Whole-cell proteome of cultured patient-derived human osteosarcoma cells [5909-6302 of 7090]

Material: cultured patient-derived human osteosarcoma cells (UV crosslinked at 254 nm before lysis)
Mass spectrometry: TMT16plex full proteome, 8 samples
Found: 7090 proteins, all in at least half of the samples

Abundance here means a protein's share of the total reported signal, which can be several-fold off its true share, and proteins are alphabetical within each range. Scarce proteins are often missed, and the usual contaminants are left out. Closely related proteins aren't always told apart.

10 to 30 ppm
Gene	Accession	Protein
A0A087WV81	A0A087WV81	Mannose-P-dolichol utilization defect 1 protein
A0A096LNU2	A0A096LNU2	Protein LOC102723897
AAGAB	Q6PD74	Alpha- and gamma-adaptin-binding protein p34
ABCB8	Q9NUT2	Mitochondrial potassium channel ATP-binding subunit
ABHD17B	Q5VST6	Alpha/beta hydrolase domain-containing protein 17B
AFTPH	Q6ULP2	Aftiphilin
AGA	P20933	N(4)-(beta-N-acetylglucosaminyl)-L-asparaginase
AIRIM	Q9NX04	AFG2-interacting ribosome maturation factor
AKT3	Q9Y243	RAC-gamma serine/threonine-protein kinase
ALAS1	P13196	5-aminolevulinate synthase, non-specific, mitochondrial
ALDH3B1	P43353	Aldehyde dehydrogenase family 3 member B1
ALKBH1	G3V4M4	DNA oxidative demethylase ALKBH1
ANKH	Q9HCJ1	Mineralization regulator ANKH
ANKIB1	Q9P2G1	Ankyrin repeat and IBR domain-containing protein 1
AOX1	Q06278	Aldehyde oxidase
APCDD1L	Q8NCL9	Protein APCDD1-like
ARHGAP31	Q2M1Z3	Rho GTPase-activating protein 31
ASPM	Q8IZT6	Abnormal spindle-like microcephaly-associated protein
ATP9B	F6XUP2	Probable phospholipid-transporting ATPase IIB
ATRIP	A0A0U1RQR9	ATR-interacting protein
ATXN1L	P0C7T5	Ataxin-1-like
B4GALT7	Q9UBV7	Beta-1,4-galactosyltransferase 7
BACH1	O14867	Transcription regulator protein BACH1
BARD1	Q99728	BRCA1-associated RING domain protein 1
BTBD1	Q9H0C5	BTB/POZ domain-containing protein 1
BTBD2	Q9BX70	BTB/POZ domain-containing protein 2
C18orf21	Q32NC0	UPF0711 protein C18orf21
C2CD2L	O14523	Phospholipid transfer protein C2CD2L
C2orf76	Q3KRA6	UPF0538 protein C2orf76
C9orf85	Q96MD7	Uncharacterized protein C9orf85
CACHD1	A0A0A0MQY7	VWFA and cache domain-containing protein 1
CAMK4	Q16566	Calcium/calmodulin-dependent protein kinase type IV
CBX4	O00257	E3 SUMO-protein ligase CBX4
CCDC127	Q96BQ5	Coiled-coil domain-containing protein 127
CCDC158	Q5M9N0	Coiled-coil domain-containing protein 158
CCDC92	Q53HC0	Coiled-coil domain-containing protein 92
CCM2	A0A0A0MT72	Cerebral cavernous malformations 2 protein
CCP110	O43303	Centriolar coiled-coil protein of 110 kDa
CD82	P27701	CD82 antigen
CDC37L1	B1AL69	Hsp90 co-chaperone Cdc37-like 1
CDC42SE1	Q9NRR8	CDC42 small effector protein 1
CDCA5	B5MBX0	Sororin
CDK19	F6QTA4	Cyclin-dependent kinase 19
CEBPB	P17676	CCAAT/enhancer-binding protein beta
CENPN	Q96H22	Centromere protein N
CEP41	Q9BYV8	Centrosomal protein of 41 kDa
CEP78	A8MST6	Centrosomal protein of 78 kDa
CFAP410	O43822	Cilia- and flagella-associated protein 410
CHDH	Q8NE62	Choline dehydrogenase, mitochondrial
CHST3	Q7LGC8	Carbohydrate sulfotransferase 3
CLEC11A	A0A0A6YY95	C-type lectin domain family 11 member A
CLGN	O14967	Calmegin
CLK2	B1AVT0	Dual-specificity protein kinase CLK2
CLMP	Q9H6B4	CXADR-like membrane protein
CMTR2	A0A0U1RRB3	Cap-specific mRNA (nucleoside-2'-O-)-methyltransferase 2
COBLL1	A0A0D9SG04	Cordon-bleu protein-like 1
COMMD8	Q9NX08	COMM domain-containing protein 8
COX18	B7ZL88	COX18 protein
COX19	Q49B96	Cytochrome c oxidase assembly protein COX19
CRBN	J3QT87	Protein cereblon
CRLF3	Q8IUI8	Cytokine receptor-like factor 3
CTSC	P53634	Dipeptidyl peptidase 1
CUEDC1	J3QLQ8	CUE domain-containing protein 1
CXCL12	P48061	Stromal cell-derived factor 1
CYB5R2	Q6BCY4	NADH-cytochrome b5 reductase 2
CYP1B1	Q16678	Cytochrome P450 1B1
CYTH3	O43739	Cytohesin-3
DCP1B	Q8IZD4	mRNA-decapping enzyme 1B
DCTPP1	Q9H773	dCTP pyrophosphatase 1
DDHD2	O94830	Triacylglycerol hydrolase DDHD2
DENND5A	Q6IQ26	DENN domain-containing protein 5A
DGKZ	E9PNL8	Diacylglycerol kinase
DHRS1	Q96LJ7	Dehydrogenase/reductase SDR family member 1
DIS3L	Q8TF46	DIS3-like exonuclease 1
DNAL1	G3V2M0	Dynein light chain 1, axonemal
DNASE1L1	P49184	Deoxyribonuclease-1-like 1
DPCD	Q9BVM2	Protein DPCD
DPY19L1	Q2PZI1	Protein C-mannosyl-transferase DPY19L1
E2F3	O00716	Transcription factor E2F3
E7ENQ6	E7ENQ6	NADH dehydrogenase [ubiquinone] 1 alpha subcomplex subunit 13
EAF1	Q96JC9	ELL-associated factor 1
ECE2	O60344	Endothelin-converting enzyme 2
ECSIT	Q9BQ95	Evolutionarily conserved signaling intermediate in Toll pathway, mitochondrial
EMC6	Q9BV81	ER membrane protein complex subunit 6
ERF	P50548	ETS domain-containing transcription factor ERF
EXOSC1	B1AMU7	Exosome complex component CSL4
FADS3	E9PS00	Fatty acid desaturase 3
FAM169A	D6RB01	Soluble lamin-associated protein of 75 kDa
FAM64A	I3L156	Protein FAM64A
FBLN2	P98095	Fibulin-2
FBXO38	Q6PIJ6	F-box only protein 38
FBXO42	Q6P3S6	F-box only protein 42
FBXO45	P0C2W1	F-box/SPRY domain-containing protein 1
FBXO6	J3KQ72	F-box only protein 6
FBXW8	Q8N3Y1	F-box/WD repeat-containing protein 8
FEZ2	Q9UHY8	Fasciculation and elongation protein zeta-2
FKBPL	Q9UIM3	FK506-binding protein-like
FMN1	Q68DA7	Formin-1
FMO3	P31513	Flavin-containing monooxygenase 3
FRMD4A	F8WAN4	FERM domain-containing protein 4A
FXN	C9JAX1	Frataxin, mitochondrial
GAB1	B7Z3B9	GRB2-associated-binding protein 1
GABARAPL1	F5GZY7	Gamma-aminobutyric acid receptor-associated protein-like 1
GALNT14	Q96FL9	Polypeptide N-acetylgalactosaminyltransferase 14
GARRE1	O15063	Granule associated Rac and RHOG effector protein 1
GDE1	Q9NZC3	Glycerophosphodiester phosphodiesterase 1
GEMIN2	O14893	Gem-associated protein 2
GLI2	P10070	Zinc finger protein GLI2
GNA12	Q03113	Guanine nucleotide-binding protein subunit alpha-12
GNB4	Q9HAV0	Guanine nucleotide-binding protein subunit beta-4
GNB5	O14775	Guanine nucleotide-binding protein subunit beta-5
GNPTG	Q9UJJ9	N-acetylglucosamine-1-phosphotransferase subunit gamma
GPANK1	A0A0G2JHL1	G patch domain and ankyrin repeat-containing protein 1
GPBP1	D4PHA4	GC-rich promoter binding protein 1, isoform CRA_c
GPR108	Q9NPR9	Protein GPR108
GPR89A	B7ZAQ6	Golgi pH regulator A
GSTT1	P30711	Glutathione S-transferase theta-1
GTF2H2	Q13888	General transcription factor IIH subunit 2
H2AC4	P04908	Histone H2A type 1-B/E
H3BN98	H3BN98	40S ribosomal protein S15a
H7C0S8	H7C0S8	Argininosuccinate lyase
hCG_1984214	I3L0E3	HCG1984214, isoform CRA_a
HEG1	Q9ULI3	Protein HEG homolog 1
HIKESHI	Q53FT3	Protein Hikeshi
HINT2	Q9BX68	Adenosine 5'-monophosphoramidase HINT2
HMGN3	A0A087WZE9	High mobility group nucleosome-binding domain-containing protein 3
HMGXB4	Q9UGU5	HMG domain-containing protein 4
HOXC10	D6RAG4	Homeobox protein Hox-C10
HSD17B8	Q92506	(3R)-3-hydroxyacyl-CoA dehydrogenase
HSPB7	Q68DG0	Heat shock protein beta-7
IBTK	E7EPI0	Inhibitor of Bruton tyrosine kinase
IFIH1	Q9BYX4	Interferon-induced helicase C domain-containing protein 1
IFRD2	Q12894	Interferon-related developmental regulator 2
IFT56	A0AVF1	Intraflagellar transport protein 56
IGFBP5	C9JXX4	Insulin-like growth factor-binding protein 5
IL1RAP	Q9NPH3	Interleukin-1 receptor accessory protein
INO80E	H3BNM4	INO80 complex subunit E
IRS2	Q9Y4H2	Insulin receptor substrate 2
JUN	P05412	Transcription factor Jun
KCNK2	O95069	Potassium channel subfamily K member 2
KCTD18	Q6PI47	BTB/POZ domain-containing protein KCTD18
KIAA1191	Q96A73	Putative monooxygenase p33MONOX
KIF16B	Q96L93	Kinesin-like protein KIF16B
KLHL21	Q9UJP4	Kelch-like protein 21
KRT7	P08729	Keratin, type II cytoskeletal 7
LIAT1	Q6ZQX7	Protein LIAT1
LMF1	H3BVI4	Lipase maturation factor
LPXN	O60711	Leupaxin
LRRC42	Q9Y546	Leucine-rich repeat-containing protein 42
MACIR	Q96GV9	Macrophage immunometabolism regulator
MALSU1	Q96EH3	Mitochondrial assembly of ribosomal large subunit protein 1
MANEA	Q5SRI9	Glycoprotein endo-alpha-1,2-mannosidase
MAPKBP1	O60336	Mitogen-activated protein kinase-binding protein 1
MAU2	Q9Y6X3	MAU2 chromatid cohesion factor homolog
MBNL1	A0A0A0MQX8	Muscleblind-like protein 1
MED13L	Q71F56	Mediator of RNA polymerase II transcription subunit 13-like
MEF2C	A0A0R4J2G5	Myocyte-specific enhancer factor 2C
METTL7A	F8VQX6	Methyltransferase-like protein 7A
MLYCD	O95822	Malonyl-CoA decarboxylase, mitochondrial
MMS22L	E2QRD4	Protein MMS22-like
MOCOS	Q96EN8	Molybdenum cofactor sulfurase
MON1B	E7EW32	Vacuolar fusion protein MON1 homolog B
MRGBP	Q9NV56	MRG/MORF4L-binding protein
MRPL35	Q9NZE8	Large ribosomal subunit protein bL35m
MT-ATP8	P03928	ATP synthase F(0) complex subunit 8
MT-ND4	P03905	NADH-ubiquinone oxidoreductase chain 4
MTERF1	B4DPR9	Transcription termination factor 1, mitochondrial
MTM1	Q13496	Myotubularin
MXRA5	Q9NR99	Matrix-remodeling-associated protein 5
MYADM	C9J5M0	Myeloid-associated differentiation marker
NCOA3	Q9Y6Q9	Nuclear receptor coactivator 3
NDEL1	Q9GZM8	Nuclear distribution protein nudE-like 1
NDFIP1	Q9BT67	NEDD4 family-interacting protein 1
NDRG2	G3V4S9	Protein NDRG2
NDUFAF3	Q9BU61	NADH dehydrogenase [ubiquinone] 1 alpha subcomplex assembly factor 3
NDUFB1	O75438	NADH dehydrogenase [ubiquinone] 1 beta subcomplex subunit 1
NECTIN3	Q9NQS3	Nectin-3
NFATC3	I3L3K7	Nuclear factor of-activated T-cells, cytoplasmic 3
NFATC4	Q14934	Nuclear factor of activated T-cells, cytoplasmic 4
NFXL1	Q6ZNB6	NF-X1-type zinc finger protein NFXL1
NOTCH1	P46531	Neurogenic locus notch homolog protein 1
NPAT	Q14207	Protein NPAT
NTHL1	P78549	Endonuclease III-like protein 1
NUMB	P49757	Protein numb homolog
OSGEPL1	Q9H4B0	tRNA N6-adenosine threonylcarbamoyltransferase, mitochondrial
PAFAH2	Q99487	Platelet-activating factor acetylhydrolase 2, cytoplasmic
PALD1	Q9ULE6	Paladin
PARP2	G3V167	Poly [ADP-ribose] polymerase
PCDH18	Q9HCL0	Protocadherin-18
PCDH7	O60245	Protocadherin-7
PCYOX1L	E7EVZ5	Prenylcysteine oxidase-like
PDCD1LG2	Q9BQ51	Programmed cell death 1 ligand 2
PEG10	A0A087WUL4	Retrotransposon-derived protein PEG10
PEX13	Q92968	Peroxisomal membrane protein PEX13
PGS1	K7EJP6	CDP-diacylglycerol--glycerol-3-phosphate 3-phosphatidyltransferase, mitochondrial
PIP4P2	Q8N4L2	Type 2 phosphatidylinositol 4,5-bisphosphate 4-phosphatase
PLEKHA7	E9PKC0	Pleckstrin homology domain-containing family A member 7
PLEKHO2	Q8TD55	Pleckstrin homology domain-containing family O member 2
PLXNB1	O43157	Plexin-B1
POLR2M	P0CAP2	DNA-directed RNA polymerase II subunit GRINL1A
POM121C	A8CG34	Nuclear envelope pore membrane protein POM 121C
POMGNT1	Q8WZA1	Protein O-linked-mannose beta-1,2-N-acetylglucosaminyltransferase 1
PRICKLE1	Q96MT3	Prickle-like protein 1
PRKAR1B	P31321	cAMP-dependent protein kinase type I-beta regulatory subunit
PSMB10	P40306	Proteasome subunit beta type-10
PSMG4	Q5JS54	Proteasome assembly chaperone 4
PUS10	Q3MIT2	tRNA pseudouridine synthase Pus10
PWWP2A	Q96N64	PWWP domain-containing protein 2A
PXMP4	Q9Y6I8	Peroxisomal membrane protein 4
R3HCC1	A0A0D9SF44	R3H and coiled-coil domain-containing protein 1
RAB11B	Q15907	Ras-related protein Rab-11B
RAB2B	Q8WUD1	Ras-related protein Rab-2B
RAD51C	J3QKK3	DNA repair protein RAD51 homolog 3
RAPGEF2	Q9Y4G8	Rap guanine nucleotide exchange factor 2
RCCD1	A6NED2	RCC1 domain-containing protein 1
RELL1	Q8IUW5	RELT-like protein 1
RERE	B1AKN3	Arginine-glutamic acid dipeptide (RE) repeats, isoform CRA_b
RETREG2	Q8NC44	Reticulophagy regulator 2
RLF	Q13129	Zinc finger protein Rlf
RNF10	Q8N5U6	E3 ubiquitin-protein ligase RNF10
RNF138	Q8WVD3	E3 ubiquitin-protein ligase RNF138
RNF14	Q9UBS8	E3 ubiquitin-protein ligase RNF14
RNF167	Q9H6Y7	E3 ubiquitin-protein ligase RNF167
RPS6KB2	E9PQF6	Ribosomal protein S6 kinase beta-2
RPUSD3	Q6P087	Mitochondrial mRNA pseudouridine synthase RPUSD3
RUSC1	Q9BVN2	AP-4 complex accessory subunit RUSC1
S100A16	Q96FQ6	Protein S100-A16
SAMD9L	Q8IVG5	Sterile alpha motif domain-containing protein 9-like
SATB1	Q01826	DNA-binding protein SATB1
SCARF2	A0A087WVE7	Scavenger receptor class F member 2
SGO2	Q562F6	Shugoshin 2
SH3BP5L	Q7L8J4	SH3 domain-binding protein 5-like
SHFL	Q9NUL5	Shiftless antiviral inhibitor of ribosomal frameshifting protein
SHKBP1	M0R2P6	SH3KBP1 binding protein 1, isoform CRA_c
SHQ1	Q6PI26	Protein SHQ1 homolog
SIK2	Q9H0K1	Serine/threonine-protein kinase SIK2
SLC15A4	B6ZDF2	Solute carrier family 15 member 4
SLC35F6	Q8N357	Solute carrier family 35 member F6
SLC38A10	Q9HBR0	Solute carrier family 38 member 10
SLC39A10	Q9ULF5	Zinc transporter ZIP10
SLC6A15	Q9H2J7	Sodium-dependent neutral amino acid transporter B(0)AT2
SMAD2	Q15796	Mothers against decapentaplegic homolog 2
SNX11	Q9Y5W9	Sorting nexin-11
SNX14	D6RJG9	Sorting nexin-14
SNX7	E9PNL2	Sorting nexin-7
SP2	Q02086	Transcription factor Sp2
SPIRE1	Q08AE8	Protein spire homolog 1
SSH1	Q8WYL5	Protein phosphatase Slingshot homolog 1
ST3GAL1	E5RHV6	CMP-N-acetylneuraminate-beta-galactosamide-alpha-2,3-sialyltransferase 1
STARD3NL	C9JKL2	MLN64 N-terminal domain homolog
SUFU	Q9UMX1	Suppressor of fused homolog
TAF6L	Q9Y6J9	TAF6-like RNA polymerase II p300/CBP-associated factor-associated factor 65 kDa subunit 6L
TANGO2	Q6ICL3	Transport and Golgi organization protein 2 homolog
TAPBP	A0A0A0MSV9	Tapasin
TBX15	Q96SF7	T-box transcription factor TBX15
TICAM1	Q8IUC6	TIR domain-containing adapter molecule 1
TIMP1	P01033	Metalloproteinase inhibitor 1
TMEM222	H0Y861	Chromosome 1 open reading frame 160, isoform CRA_e
TMUB1	C9JCW7	Transmembrane and ubiquitin-like domain-containing protein 1
TOMM40L	Q969M1	Mitochondrial import receptor subunit TOM40B
TONSL	Q96HA7	Tonsoku-like protein
TP53I11	E9PIK4	Tumor protein p53-inducible protein 11
TRAF6	Q9Y4K3	TNF receptor-associated factor 6
TRDMT1	O14717	tRNA (cytosine(38)-C(5))-methyltransferase
TRIM65	H0YG27	Tripartite motif-containing protein 65
TRMT10A	Q8TBZ6	tRNA methyltransferase 10 homolog A
TRMT11	Q7Z4G4	tRNA (guanine(10)-N(2))-methyltransferase TRMT11
TSC22D2	O75157	TSC22 domain family protein 2
TTC12	A8MTE9	Tetratricopeptide repeat protein 12
TTPAL	Q5QPC2	Alpha-tocopherol transfer protein-like
TUBA8	C9J2C0	Tubulin alpha-8 chain
TULP3	A0A087WYY4	Tubby-like protein
TUSC3	A0A0A0MTC2	Tumor suppressor candidate 3
TXNIP	Q9H3M7	Thioredoxin-interacting protein
UBAC2	Q8NBM4	Ubiquitin-associated domain-containing protein 2
UBAP1	A0A0D9SG79	Ubiquitin-associated protein 1
UBE2E1	C9J2P0	Ubiquitin-conjugating enzyme E2 E1
UBQLN1	Q9UMX0	Ubiquilin-1
UBXN8	A0A087WT23	UBX domain-containing protein 8
ULBP2	Q9BZM5	UL16-binding protein 2
UPP1	Q16831	Uridine phosphorylase 1
UXS1	Q8NBZ7	UDP-glucuronic acid decarboxylase 1
UXT	Q9UBK9	Protein UXT
VAMP4	O75379	Vesicle-associated membrane protein 4
VWA5A	B4DHS6	cDNA FLJ55206, highly similar to Loss of heterozygosity 11 chromosomal region 2 gene A protein
WDCP	Q9H6R7	WD repeat and coiled-coil-containing protein
WDR59	H3BMH3	WD repeat-containing protein 59
WDR83	Q9BRX9	WD repeat domain-containing protein 83
WDR91	A4D1P6	WD repeat-containing protein 91
ZBTB40	F8WAI8	Zinc finger and BTB domain-containing protein 40
ZDHHC13	Q8IUH4	Palmitoyltransferase ZDHHC13
ZDHHC6	Q9H6R6	Palmitoyltransferase ZDHHC6
ZFAND6	Q6FIF0	AN1-type zinc finger protein 6
ZFHX3	Q15911	Zinc finger homeobox protein 3
ZFP36L2	A0A087WUU9	Zinc finger protein 36, C3H1 type-like 2
ZFYVE26	Q68DK2	Zinc finger FYVE domain-containing protein 26
ZFYVE9	O95405	Zinc finger FYVE domain-containing protein 9
ZNF579	Q8NAF0	Zinc finger protein 579
ZNF644	Q9H582	Zinc finger protein 644
ZNF806	P0C7X5	Zinc finger protein 806
ZNF808	Q8N4W9	Zinc finger protein 808
ZNF830	Q96NB3	Zinc finger protein 830
ZSWIM8	A7E2V4	Zinc finger SWIM domain-containing protein 8

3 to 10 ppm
Gene	Accession	Name
ACTR6	F8VSD1	Actin-related protein 6
ACVR1	Q04771	Activin receptor type-1
ANKRD40	Q6AI12	Ankyrin repeat domain-containing protein 40
ARFRP1	Q13795	ADP-ribosylation factor-related protein 1
ATP5PF	P18859	ATP synthase peripheral stalk subunit F6, mitochondrial
B4GALT4	O60513	Beta-1,4-galactosyltransferase 4
BCL2L1	Q07817	Bcl-2-like protein 1
BCL2L2	Q92843	Bcl-2-like protein 2
BLTP3A	Q6BDS2	Bridge-like lipid transfer protein family member 3A
CAAP1	Q9H8G2	Caspase activity and apoptosis inhibitor 1
CABIN1	A0A087WWW8	Calcineurin-binding protein cabin-1
CCDC39	F8WBW2	Coiled-coil domain-containing protein 39
CCNYL1	Q8N7R7	Cyclin-Y-like protein 1
CDH6	D6RF86	Cadherin-6
CHSY3	Q70JA7	Chondroitin sulfate synthase 3
CKS2	P33552	Cyclin-dependent kinases regulatory subunit 2
CTDSP1	H7C1Z7	Carboxy-terminal domain RNA polymerase II polypeptide A small phosphatase 1
CTSS	P25774	Cathepsin S
CYBRD1	Q53TN4	Plasma membrane ascorbate-dependent reductase CYBRD1
DAAM1	Q9Y4D1	Disheveled-associated activator of morphogenesis 1
DCTN5	H3BR94	Dynactin subunit 5
DCUN1D3	Q8IWE4	DCN1-like protein 3
DGKH	Q86XP1	Diacylglycerol kinase eta
DHRSX	Q8N5I4	Polyprenol dehydrogenase
DMAC1	Q96GE9	Distal membrane-arm assembly complex protein 1
DMD	P11532	Dystrophin
FAM20B	O75063	Glycosaminoglycan xylosylkinase
FASTKD1	Q53R41	FAST kinase domain-containing protein 1, mitochondrial
FBXO11	Q86XK2	F-box only protein 11
FERRY3	Q9NQ89	Ferry endosomal RAB5 effector complex subunit 3
FOXC2	Q99958	Forkhead box protein C2
GALNT16	Q8N428	Polypeptide N-acetylgalactosaminyltransferase 16
GIGYF1	O75420	GRB10-interacting GYF protein 1
GMPR	P36959	GMP reductase 1
GPAT4	Q86UL3	Glycerol-3-phosphate acyltransferase 4
HDAC4	P56524	Histone deacetylase 4
HDDC3	H0YNP9	Guanosine-3',5'-bis(diphosphate) 3'-pyrophosphohydrolase MESH1
HELZ2	Q9BYK8	3'-5' exoribonuclease HELZ2
HRAS	P01112	GTPase HRas
IFRD1	O00458	Interferon-related developmental regulator 1
IFT52	Q9Y366	Intraflagellar transport protein 52 homolog
INO80C	K7ELX9	INO80 complex subunit C
JADE2	A0A0C4DFT8	Protein Jade-2
JUND	P17535	Transcription factor JunD
KATNAL1	Q9BW62	Katanin p60 ATPase-containing subunit A-like 1
KLHL7	Q8IXQ5	Kelch-like protein 7
LZTR1	Q8N653	Leucine-zipper-like transcriptional regulator 1
M0R2C6	M0R2C6	serine--tRNA ligase
MBTPS1	Q14703	Membrane-bound transcription factor site-1 protease
MLX	K7EID0	Max-like protein X
MORF4L2	A0A0A0MT59	Mortality factor 4-like protein 2
MPP2	A0A0A0MRU0	MAGUK p55 subfamily member 2
MRPL34	M0R226	39S ribosomal protein L34, mitochondrial
MSL1	J3KSZ8	Male-specific lethal 1 homolog
MYO9A	B2RTY4	Unconventional myosin-IXa
NBR1	B7Z5R6	Next to BRCA1 gene 1 protein
NPHP3	Q7Z494	Nephrocystin-3
OGFRL1	Q5TC84	Opioid growth factor receptor-like protein 1
OSMR	Q99650	Oncostatin-M-specific receptor subunit beta
P4HA3	Q7Z4N8	Prolyl 4-hydroxylase subunit alpha-3
PAN3	Q58A45	PAN2-PAN3 deadenylation complex subunit PAN3
PCDHGB5	Q9Y5G0	Protocadherin gamma-B5
PEX12	A0A075B773	Peroxisome assembly protein 12
PHF21A	Q96BD5	PHD finger protein 21A
PIAS2	A0A087WUY7	E3 SUMO-protein ligase PIAS2
PNISR	Q8TF01	Arginine/serine-rich protein PNISR
PNKD	Q8N490	Probable thioesterase PNKD
POLH	Q9Y253	DNA polymerase eta
PSRC1	Q5T2Z1	Proline/serine-rich coiled-coil protein 1
RELB	Q01201	Transcription factor RelB
RTN2	K7EMR7	Reticulon
SARAF	E5RHW0	Store-operated calcium entry-associated regulatory factor
SDHAF3	Q9NRP4	Succinate dehydrogenase assembly factor 3, mitochondrial
SEPN1	H9KV50	Selenoprotein N
STS	P08842	Steryl-sulfatase
SV2A	Q7L0J3	Synaptic vesicle glycoprotein 2A
TFDP1	Q14186	Transcription factor Dp-1
THOC7	Q6I9Y2	THO complex subunit 7
TMEM167B	Q9NRX6	Protein kish-B
TNFRSF6B	O95407	Tumor necrosis factor receptor superfamily member 6B
TRAF1	Q13077	TNF receptor-associated factor 1
TRIM2	Q9C040	Tripartite motif-containing protein 2
TTC7B	Q86TV6	Tetratricopeptide repeat protein 7B
TYW5	A2RUC4	tRNA wybutosine-synthesizing protein 5
UBE3B	Q7Z3V4	Ubiquitin-protein ligase E3B
UBR3	Q6ZT12	E3 ubiquitin-protein ligase UBR3
UQCC3	Q6UW78	Ubiquinol-cytochrome-c reductase complex assembly factor 3
ZDHHC20	B4DRN8	Palmitoyltransferase
ZFAND5	O76080	AN1-type zinc finger protein 5
ZNF592	Q92610	Zinc finger protein 592
ZNF593	O00488	Zinc finger protein 593